## Tubulin-folding cofactor A (TFCA), Arabidopsis thaliana

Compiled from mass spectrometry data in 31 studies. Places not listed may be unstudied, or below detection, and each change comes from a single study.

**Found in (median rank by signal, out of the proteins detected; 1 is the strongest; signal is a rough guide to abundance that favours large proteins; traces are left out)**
* mature pollen — no. 750 of 3700 (1 study)
* cultured cells — no. 1000 of 4700 (2 studies, 680 to 1400)
* seedling — no. 1500 of 5000 (12 studies, middle half 1200 to 1900)
* cell suspension culture — no. 1600 of 4800 (1 study)
* leaf — no. 1400 of 2900 (6 studies, 920 to 1800)
* root — no. 2100 of 6200 (2 studies, 1900 to 2300)
* leaf epidermis — no. 1700 of 3700 (1 study)
* leaf epidermis (Arabidopsis thaliana with Fusarium graminearum) — no. 1700 of 3600 (1 study)
* shoot — no. 2300 of 5200 (2 studies, 2000 to 2600)
* dry seed — no. 1700 of 2800 (1 study)
* whole plant — no. 2800 of 4900 (3 studies, 2500 to 5100)

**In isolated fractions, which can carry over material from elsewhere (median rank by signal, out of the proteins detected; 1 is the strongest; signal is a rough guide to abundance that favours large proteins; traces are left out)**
* hypocotyl, cytosol — no. 500 of 2900 (1 study)

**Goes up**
* seeds of Arabidopsis thaliana accession Cvi-0; imbibed (48 h) vs after-ripened seeds, monosomal fraction: 2.1x (n=3)
* Arabidopsis thaliana Col-0 plants; nitrogen starvation vs control with nitrogen: 6.7x (n=4)
* Arabidopsis thaliana plants; nitrogen starvation vs control with nitrogen, in atg5 knockout: 1.7x (n=4)
* Arabidopsis thaliana plants; nitrogen starvation vs control with nitrogen, in atg7 knockout: 6.1x (n=4)
* Arabidopsis thaliana plants; nitrogen starvation vs control with nitrogen, in atg8 nine-gene mutant: 2.7x (n=4)

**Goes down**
* seeds of Arabidopsis thaliana accession Col-0; imbibed (48 h) vs freshly harvested seeds, polysomal fraction: 4.2x (n=3)

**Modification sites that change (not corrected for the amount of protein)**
* K67 ubiquitination (K-ε-GG) (O04350): 10-day-old Arabidopsis thaliana seedlings; dexamethasone (10 µM, 6 h, VND7 induction) vs mock, in VND7-VP16-GR line: quantified only in VND7 mock (n=4)